FOXO4 (Forkhead box protein O4) in Homo sapiens [P98177]

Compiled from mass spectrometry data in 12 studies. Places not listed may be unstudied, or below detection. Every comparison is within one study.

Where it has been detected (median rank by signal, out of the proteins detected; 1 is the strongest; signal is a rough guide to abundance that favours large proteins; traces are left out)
• BeWo b30 cells; rank 2300 of 4000 (1 study)
• placenta barrier model; rank 3800 of 7000 (1 study)
• HEK293 cells; rank 4600 of 7300 (2 studies, 3900 to 5300)
• embryonic stem cells; rank 5200 of 8900 (1 study)
• embryoid bodies; rank 6000 of 8900 (1 study)

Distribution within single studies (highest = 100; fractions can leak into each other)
• MDA-MB-453 cells 100, SUM185PE cells 89, HCC1937 cells 71, HCC1599 cells 58, down to HCC2157 cells 39

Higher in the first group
• orthochromatic stage vs polychromatophilic stage — FACS-sorted erythroid cells from in vitro differentiation of human CD34+ hematopoietic stem and progenitor cells — 2.5-fold (n=4)
• 2% DMSO vs N2B27 medium without DMSO — human naive pluripotent stem cells differentiated in 2D culture toward trophectoderm — 3.2-fold

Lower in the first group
• embryoid body differentiation vs undifferentiated stem cells — embryoid bodies differentiated from human HS980 embryonic stem cells vs human HS980 embryonic stem cells — 1.4-fold (n=3)
• day 1 vs day 0 of neuronal differentiation — H9 human embryonic stem cells differentiating into induced neurons by NGN2 induction — 1.8-fold (n=2)
• day 2 vs day 0 of neuronal differentiation — H9 human embryonic stem cells differentiating into induced neurons by NGN2 induction — 1.7-fold (n=2)
• day 4 vs day 0 of neuronal differentiation — H9 human embryonic stem cells differentiating into induced neurons by NGN2 induction — 1.4-fold (n=2)
• day 6 vs day 0 of neuronal differentiation — H9 human embryonic stem cells differentiating into induced neurons by NGN2 induction — 1.3-fold (n=2)
• day 3 of neuronal differentiation vs undifferentiated iPSCs — human KOLF2.1J iPSCs differentiated into neurons in culture — 3-fold (n=5)
• day 7 of neuronal differentiation vs undifferentiated iPSCs — human KOLF2.1J iPSCs differentiated into neurons in culture — 1.7-fold (n=5)
• day 10 of neuronal differentiation vs undifferentiated iPSCs — human KOLF2.1J iPSCs differentiated into neurons in culture — 2.1-fold (n=5)
• day 14 of neuronal differentiation vs undifferentiated iPSCs — human KOLF2.1J iPSCs differentiated into neurons in culture — quantified only in day 0 (n=5)
• day 21 of neuronal differentiation vs undifferentiated iPSCs — human KOLF2.1J iPSCs differentiated into neurons in culture — quantified only in day 0 (n=5)
• late-stage vs early-stage model — bioprinted 3D vascularized placenta barrier tissue models made from primary human trophoblasts and stroma cells — 5.5-fold (n=3)

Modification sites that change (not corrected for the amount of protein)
• S230 phosphorylation (P98177): 10% serum (10 min) vs untreated — human cardiac myocytes (HCM) in culture — 2.3-fold higher (n=4)
• S230 phosphorylation (P98177): 10% serum (10 min) vs untreated — human DLD-1 cells — 3.5-fold higher (n=4)
• S230 phosphorylation (P98177): 100 nM trametinib (2 h) vs DMSO — human WM239a melanoma cells stably transfected with empty vector — 9.3-fold lower (n=4)
• T229 phosphorylation (P98177): 10% serum (10 min) vs untreated — human BT-474 cells — 12-fold lower (n=4)